**Rad51c (DNA repair protein RAD51 homolog 3) in Mus musculus**

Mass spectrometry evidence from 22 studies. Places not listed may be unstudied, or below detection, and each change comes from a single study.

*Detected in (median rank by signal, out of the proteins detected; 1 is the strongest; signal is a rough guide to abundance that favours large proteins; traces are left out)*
mini-oocytes	no. 3400 of 6000 (1 study)
spinal cord stem cell cultures	no. 3900 of 7700 (1 study)
embryonic stem cells	no. 4100 of 7200 (3 studies, 3800 to 4100)
B cells	no. 4200 of 7500 (1 study)
Th2 cells	no. 4200 of 7200 (1 study)
CGR8 cells	no. 3800 of 6000 (1 study)
pluripotent stem cells	no. 4500 of 7000 (1 study)
B16-F10 cells	no. 4600 of 7400 (1 study)
embryonic fibroblasts	no. 4800 of 7700 (1 study)
round spermatids	no. 4800 of 7000 (1 study)

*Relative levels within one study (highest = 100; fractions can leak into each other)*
fractions of neural stem cells: cytosol 100, whole 64, nucleus 28

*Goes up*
B cells purified from lymph nodes of adult C57BL/6 mice; anti-IgM + anti-CD40 + IL-4 (40 h) vs naive: quantified only in IgM + CD40 + IL-4 (n=3)
in vitro activated cytotoxic T lymphocytes from mouse, maintained in IL-2; Usp30 knockout vs wild type, IL-2 maintained: 1.6x (n=4)
in vitro activated cytotoxic T lymphocytes from mouse, maintained in IL-2; Usp30 knockout vs wild type, both restimulated with anti-CD3 for 4.5 h: 1.6x (n=4)

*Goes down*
cytoplasmic fraction of bone marrow cells from INR leukemic mice co-cultured with bone marrow endothelial cells; Compound 27 Elovl1 inhibitor (5 days) vs vehicle: 1.8x (n=3)
membrane fraction of bone marrow cells from INR leukemic mice co-cultured with bone marrow endothelial cells; Compound 27 Elovl1 inhibitor (7 days) vs vehicle: 1.7x (n=3)
primary CD4+ T cells from mice transduced with an empty vector; CD3/CD28 activation for 24 h vs non-stimulated, empty vector: 1.8x (n=4)
primary CD4+ T cells from mice transduced with an empty vector; CD3/CD28 activation for 48 h vs non-stimulated, empty vector: 2.2x (n=4)
mouse EPP2 pancreatic cancer cells with doxycycline-induced Cas9; 50 nM rapamycin (40 h) vs DMSO in Ctu1 knockout cells: 1.6x (n=5)
mouse embryonic stem cell-derived gastruloids; 48 h vs 0 h: quantified only in 0 h (n=3)
mouse embryonic stem cell-derived gastruloids; 72 h vs 0 h: quantified only in 0 h (n=3)
mouse oocytes and preimplantation embryos; late 1-cell embryo vs MII oocyte: quantified only in MII oocyte (n=3)
in vitro polarised CD4+ T cells from spleen and lymph nodes of mice; pathogenic Th2 (TSLP + anti-GITR) vs classical Th2 polarisation, in HDAC1 knockout cells: 1.5x (n=4)

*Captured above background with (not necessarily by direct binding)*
nucleic acid affinity pull-downs from lysates of mouse RAW 264.7 macrophages; 5' triphosphate ssRNA vs 5' hydroxyl ssRNA: quantified only in ssRNA-PPP (n=4)

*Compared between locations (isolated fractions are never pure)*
mouse neural stem cells; nucleus vs cytosol: 3x lower (n=4)

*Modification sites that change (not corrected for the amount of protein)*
S11 phosphorylation (Q924H5): mouse embryonic stem cells grown in SILAC medium; etoposide (0.5 µM, 4 h) vs untreated: 2.2x lower (n=2)
S347 phosphorylation (Q924H5): mouse embryonic stem cells grown in SILAC medium; cisplatin (5 µM, 4 h) vs untreated: 2.4x higher (n=6)